Title: Proteome of Ngn3-negative pancreatic epithelial cells from E15.5 mouse embryos [1-447 of 5367]

Pancreatic epithelial cells from embryonic day 15.5 mice carrying a Ngn3-Venus fusion reporter were sorted by flow cytometry. This list covers the cells without the Venus signal. Ngn3 (neurogenin 3) is the transcription factor that marks endocrine progenitors, so these cells are the non-endocrine epithelium, mainly ductal/trunk progenitors and developing acinar cells.

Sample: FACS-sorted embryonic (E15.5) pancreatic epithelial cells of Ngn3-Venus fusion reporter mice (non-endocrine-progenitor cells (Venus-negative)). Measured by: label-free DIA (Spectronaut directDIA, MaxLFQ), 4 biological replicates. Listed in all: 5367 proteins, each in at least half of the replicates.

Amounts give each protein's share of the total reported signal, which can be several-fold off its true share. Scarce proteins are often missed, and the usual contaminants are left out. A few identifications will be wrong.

Actb/Actg1: 3.4%; H4c1: 3.2%; H2bc7/H2bc12: 3.1%; Tubb4b: 1.5%; Hspa8: 1.2%; Mif: 1.2%; Hsp90ab1: 1.1%; H1-3: 1.1%; Ppia: 0.82%; Rps27a: 0.72%.
Hsp90b1: 0.72%; Eef1a1: 0.69%; Ywhab: 0.67%; Atp5f1b: 0.67%; H3c2: 0.64%; Hspe1: 0.52%; Gapdh: 0.5%; Prdx1: 0.49%; Hnrnpa2b1: 0.49%; Cfl1: 0.47%.
Amy2a5: 0.47%; P4hb: 0.43%; Eef2: 0.41%; Vim: 0.38%; Prdx6: 0.38%; Ywhaz: 0.38%; Hspd1: 0.36%; Ldha: 0.36%; Rps19: 0.36%; Tuba4a: 0.35%.
Calr: 0.34%; Pnliprp1: 0.34%; Serpinh1: 0.33%; Npm1: 0.33%; Hspa5: 0.32%; Hnrnpk: 0.32%; Atp5f1a: 0.31%; Phgdh: 0.31%; Tuba1c: 0.31%; Rps4x: 0.3%.
Srsf3: 0.3%; Tubb5: 0.3%; Ptma: 0.29%; Pkm: 0.28%; Ncl: 0.28%; Gm20390: 0.26%; Rps25: 0.26%; Pabpc1: 0.26%; Vcp: 0.25%; H2ac4/H2ac6/H2ac7/…: 0.25%.
Rps18: 0.25%; Rps3: 0.25%; Rack1: 0.24%; Prdx2: 0.24%; Ppib: 0.24%; Hsp90aa1: 0.23%; Ran: 0.23%; Pdia3: 0.22%; Eif5a: 0.22%; Rps9: 0.22%.
Hnrnpab: 0.21%; Rps20: 0.21%; Hnrnpa1: 0.21%; Calm1/Calm2/Calm3: 0.21%; Hnrnpd: 0.21%; Rplp2: 0.21%; Eef1d: 0.21%; H1-5: 0.2%; Rps12: 0.2%; Fabp5: 0.2%.
Txn: 0.19%; Rpsa: 0.19%; Krt8: 0.19%; Hmgb1: 0.19%; Eif4a2: 0.19%; Rps13: 0.19%; Ddx39a: 0.19%; Eno1: 0.19%; Rpl13: 0.18%; Rpl12: 0.18%.
Srsf6: 0.18%; Rps10: 0.18%; Rdx: 0.18%; Eef1g: 0.18%; Aldh1b1: 0.18%; Cpa2: 0.18%; Rpl26: 0.18%; Ywhae: 0.18%; Tpi1: 0.17%; Rpl6: 0.17%.
Canx: 0.17%; Plcl1: 0.17%; Rpl7: 0.17%; H1-4: 0.17%; Rps3a: 0.16%; Rpl4: 0.16%; Rpl22: 0.16%; Hnrnpa3: 0.16%; Fus: 0.16%; Srsf1: 0.16%.
Rplp0: 0.16%; Rpl8: 0.16%; taurus) 55 kDa protein (ENSEMBL:ENSBTAP00000031360): 0.16%; Rpl18: 0.15%; Rps21: 0.15%; Hnrnpf: 0.15%; Rpl27a: 0.15%; Lmnb1: 0.15%; Stip1: 0.15%; Atp5pd: 0.15%.
Pfn1: 0.15%; Krt18: 0.15%; Sfpq: 0.15%; Ddx5: 0.15%; Ssr1: 0.15%; Cpa1: 0.15%; Aldoa: 0.15%; Hnrnpa0: 0.14%; Lmnb2: 0.14%; Dync1h1: 0.14%.
Rps14: 0.14%; Pdia6: 0.14%; Tpm3: 0.14%; Idh2: 0.14%; Rpl10a: 0.14%; Pa2g4: 0.14%; Srsf7: 0.14%; Lgals1: 0.14%; Slc25a4: 0.13%; Rbm3: 0.13%.
Eftud2: 0.13%; Sod1: 0.13%; Cox6c: 0.13%; G3bp2: 0.12%; Gdi2: 0.12%; Mdh2: 0.12%; Anp32b: 0.12%; Pcbp2: 0.12%; Rpl31: 0.12%; Hmgb2: 0.12%.
Eef1b: 0.12%; Ahcy: 0.12%; Myl12a: 0.12%; Idh1: 0.12%; Ube2v2: 0.11%; Hnrnpl: 0.11%; Pcbp1: 0.11%; Mthfd1: 0.11%; Fkbp4: 0.11%; Hnrnpu: 0.11%.
Rpl7a: 0.11%; Rpl3: 0.11%; Khsrp: 0.11%; Elavl1: 0.11%; Dstn: 0.11%; Hspa9: 0.1%; Rps7: 0.1%; Trim28: 0.1%; Anp32a: 0.1%; Mdh1: 0.1%.
Snrpg: 0.1%; Ranbp1: 0.1%; Atic: 0.1%; Got2: 0.1%; Rpl17: 0.099%; Myh9: 0.099%; Pcna: 0.097%; Hnrnpr: 0.097%; Cct2: 0.097%; Tkt: 0.096%.
Srsf2: 0.096%; G3bp1: 0.096%; Ube2n: 0.096%; Kpnb1: 0.095%; Hnrnpm: 0.095%; Etfa: 0.095%; Ywhaq: 0.095%; Arf3/Arf1: 0.094%; Eif4a1: 0.094%; Rps16: 0.093%.
Hnrnpc: 0.093%; Rpl19: 0.093%; Acaa2: 0.092%; Ndufa4: 0.091%; Rpl9: 0.089%; Hmgn2: 0.088%; Sf3b3: 0.087%; Cct8: 0.087%; Anxa6: 0.087%; Sumo3: 0.086%.
Rpl15: 0.086%; Phb1: 0.085%; Rps15a: 0.085%; Anxa5: 0.084%; Arhgdia: 0.083%; Rps11: 0.083%; Rps8: 0.082%; Actn4: 0.081%; Cox7a2: 0.081%; Cox5a: 0.081%.
Rnh1: 0.081%; Pdia4: 0.08%; Clps: 0.08%; Tpm1: 0.08%; Tuba3a: 0.079%; Capza1: 0.079%; Rpl35a: 0.078%; Stmn1: 0.078%; Anxa2: 0.078%; Flna: 0.078%.
Pabpc4: 0.077%; Rab7a: 0.077%; Rpl11: 0.077%; Ak2: 0.077%; Cct3: 0.077%; Rbmxl1: 0.076%; Myl6: 0.076%; Gstp1: 0.076%; Actn1: 0.076%; Rpl10: 0.076%.
Park7: 0.075%; Rps2: 0.075%; Cltc: 0.075%; Fubp3: 0.074%; Sec61b: 0.074%; Shmt2: 0.074%; Dpysl2: 0.074%; Hspa4: 0.074%; Phb2: 0.073%; Psma4: 0.073%.
Vdac1: 0.073%; Gstm1: 0.073%; Ube2i: 0.072%; Fubp1: 0.072%; Try4: 0.072%; Txnl1: 0.071%; Rpl30: 0.071%; Cct5: 0.071%; Syncrip: 0.071%; Uqcrc1: 0.071%.
Dars2: 0.071%; Psma5: 0.07%; Snrpd3: 0.07%; Atp5mk: 0.07%; Rps27l: 0.069%; Calu: 0.069%; Cct6a: 0.069%; Txndc5: 0.069%; Vdac2: 0.069%; Sptan1: 0.069%.
Gnb1: 0.068%; Banf1: 0.068%; Mcm2: 0.068%; Pafah1b3: 0.068%; Naca: 0.068%; Ddx3x: 0.067%; Ctrb1: 0.067%; Ptbp1: 0.067%; H1-0: 0.067%; Epcam: 0.066%.
Marcks: 0.066%; Rpl24: 0.066%; Lman2: 0.065%; Nono: 0.065%; Rpl28: 0.065%; Rbbp4: 0.065%; Rpn1: 0.065%; Dut: 0.065%; Aldh2: 0.064%; Pgk1: 0.064%.
Pgrmc1: 0.064%; Snrpd2: 0.064%; H2az1/H2az2: 0.064%; Cat: 0.063%; Rbbp7: 0.063%; Prkcsh: 0.063%; Cfl2: 0.063%; Uqcr10: 0.063%; Drg1: 0.063%; Hdgf: 0.063%.
Psma1: 0.063%; Ddost: 0.062%; Snu13: 0.062%; Taldo1: 0.062%; Dpysl3: 0.062%; Rpl14: 0.062%; Srm: 0.061%; Hyou1: 0.061%; Ppid: 0.06%; Rps17: 0.06%.
Erh: 0.06%; Cox6b1: 0.06%; H1-1: 0.06%; Ipo5: 0.06%; Eif3f: 0.06%; Rpl38: 0.06%; Igf2r: 0.06%; Pcbd1: 0.06%; Set: 0.059%; Tagln2: 0.059%.
Iqgap1: 0.059%; Nutf2: 0.059%; Uba1: 0.059%; St13: 0.059%; Rps6: 0.059%; Prdx4: 0.058%; Nsfl1c: 0.058%; Atp5po: 0.058%; Nudc: 0.058%; Tcp1: 0.057%.
Vapa: 0.057%; Rpl21: 0.057%; Cnbp: 0.056%; Arf4: 0.056%; Cse1l: 0.056%; Psma7: 0.056%; Rpl35: 0.056%; Hadhb: 0.056%; Snd1: 0.055%; Anxa4: 0.055%.
Asns: 0.055%; Usp5: 0.055%; Cs: 0.055%; Cox4i1: 0.055%; Eif4b: 0.055%; Rpl23: 0.054%; Otub1: 0.054%; Sar1a: 0.054%; Rpl5: 0.053%; Rab11b: 0.053%.
Ddb1: 0.053%; Cct4: 0.053%; Wdr1: 0.053%; Ptges3: 0.052%; Psme1: 0.052%; Selenbp1: 0.052%; Mcm7: 0.052%; Pafah1b2: 0.051%; Serbp1: 0.051%; Pgam1: 0.051%.
Tpt1: 0.051%; Erp29: 0.051%; Hnrnph2: 0.051%; Tmsb10: 0.05%; Eif3c: 0.05%; Eif4h: 0.05%; Hnrnph3: 0.05%; Pgls: 0.05%; Mtco2: 0.05%; Pgrmc2: 0.049%.
Arpc3: 0.049%; Dazap1: 0.049%; Psmd4: 0.049%; Jpt2: 0.049%; Rap1a: 0.049%; Ybx1: 0.049%; Rpl34: 0.049%; Rps5: 0.048%; Cstb: 0.048%; Txndc12: 0.048%.
Ppa1: 0.048%; Rac2: 0.048%; Aco2: 0.048%; Macroh2a1: 0.048%; Adk: 0.048%; Ppp1cc: 0.048%; Psmc1: 0.047%; Isyna1: 0.047%; Hnrnph1: 0.047%; Nasp: 0.047%.
Psmb6: 0.046%; Gart: 0.046%; S100a11: 0.046%; Psmc4: 0.046%; Skp1: 0.046%; Ddx39b: 0.046%; Rhoa: 0.046%; Psmg2: 0.046%; Saa3: 0.046%; Mat2a: 0.046%.
Rps28: 0.045%; Dhx9: 0.045%; Ppp2r1a: 0.045%; Phf6: 0.045%; Paics: 0.045%; Gpi: 0.045%; Sdhb: 0.045%; Rbm8a: 0.045%; taurus) similar to alpha-2-macroglobulin isoform 1 (ENSEMBL:ENSBTAP00000024146): 0.045%; Sarnp: 0.045%.
Rpl18a: 0.045%; Bub3: 0.045%; Ube2k: 0.044%; Sdha: 0.044%; Glo1: 0.044%; H1-2: 0.044%; Nucb1: 0.044%; Atp1a1: 0.044%; Dars1: 0.044%; Abracl: 0.044%.
Flnb: 0.043%; Cct7: 0.043%; Cad: 0.043%; Rpl13a: 0.043%; Rtn3: 0.043%; Rcn1: 0.043%; Glud1: 0.043%; Atp5if1: 0.043%; Gsto1: 0.042%; Mybbp1a: 0.042%.
Rpl27: 0.042%; Tmed9: 0.042%; Reep5: 0.042%; Bzw1: 0.042%; Gng5: 0.042%; Prss3: 0.042%; Lmna: 0.042%; Cacybp: 0.042%; Gsta3: 0.041%; Oat: 0.041%.
Cyc1: 0.041%; Cnn3: 0.041%; Snrpa1: 0.041%; Nedd4: 0.041%; Psat1: 0.041%; Bzw2: 0.041%; Cfap410: 0.041%; Ywhag: 0.041%; Nit2: 0.041%; Umps: 0.041%.
Hars1: 0.041%; Sars1: 0.041%; Tln1: 0.04%; Alyref: 0.04%; Uqcrfs1: 0.04%; Ssrp1: 0.04%; Rab1a: 0.04%; Arpp19: 0.04%; Psmb1: 0.04%; Cdk1: 0.04%.
Impdh2: 0.04%; Idh3a: 0.04%; Khdrbs1: 0.04%; Rrbp1: 0.039%; Lman1: 0.039%; Cbr1: 0.039%; Atp5mf: 0.039%.

Histones, actin, tubulins and chaperones lead the list, as expected for proliferating embryonic cells. The acinar digestive enzymes pancreatic alpha-amylase and inactive pancreatic lipase-related protein 1 are among the more abundant proteins, consistent with developing acinar cells in this fraction. Vimentin is also fairly abundant, which may reflect some mesenchymal cells carried through the sort.